Title: Angptl2 (Angiopoietin-like 2), Rattus norvegicus

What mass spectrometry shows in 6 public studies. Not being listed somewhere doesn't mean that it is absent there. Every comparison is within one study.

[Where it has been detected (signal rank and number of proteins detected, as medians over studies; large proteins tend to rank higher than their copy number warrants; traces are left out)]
• urine; #1000 of 1900 (1 study)
• glomerulus; #3400 of 6200 (1 study)
• primitive heart tube; #4600 of 7100 (1 study)
• bone marrow mesenchymal stromal cells; #4700 of 7300 (1 study)

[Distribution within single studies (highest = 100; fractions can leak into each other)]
• tumor cell spheroids 100, microvascular fragment spheroids 19, angiotumoroids 18

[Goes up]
• primary cells from DMBA-induced mammary tumours of female Wistar rats, expanded in culture; 3D spheroid culture vs 2D monolayer culture: 1.8-fold (n=5)

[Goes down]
• angiotumoroids of primary rat breast tumor cells co-cultured with adipose-derived microvascular fragments in low-attachment culture vs spheroids of primary rat breast tumor cells grown in low-attachment culture; angiotumoroid (tumor cells plus microvascular fragments) vs tumor cell spheroid: 4.4-fold (n=4)